Cyp6a20 – Probable cytochrome P450 6a20, Drosophila melanogaster

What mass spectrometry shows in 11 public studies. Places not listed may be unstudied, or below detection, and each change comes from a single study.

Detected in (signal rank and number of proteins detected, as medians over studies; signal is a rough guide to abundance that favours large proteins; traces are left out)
* head; rank 1000 of 4600 (4 studies, 350 to 1800)
* S2R+ cells; rank 1000 of 4200 (1 study)
* whole body; rank 1400 of 4900 (2 studies, 1100 to 1700)
* testis; rank 2300 of 5700 (1 study)

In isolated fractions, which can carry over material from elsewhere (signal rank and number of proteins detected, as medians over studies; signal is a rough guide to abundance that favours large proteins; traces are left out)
* S2 cells, lipid droplets; rank 160 of 4100 (1 study)
* L2-4 cells, membranes; rank 460 of 3900 (1 study)
* L2-4 cells, soluble nuclear extract; rank 630 of 3800 (1 study)
* L2-4 cells, final pellet; rank 860 of 3300 (1 study)
* L2-4 cells, chromatin; rank 1000 of 3400 (1 study)

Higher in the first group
* heterozygous atg2 mutation vs mtDNA mutator alone [whole third instar Drosophila melanogaster larvae]: 2-fold (n=4)

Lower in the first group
* Lsp2 RNAi vs lacZ RNAi control [adult female Drosophila melanogaster at day 4]: 1.6-fold (n=6)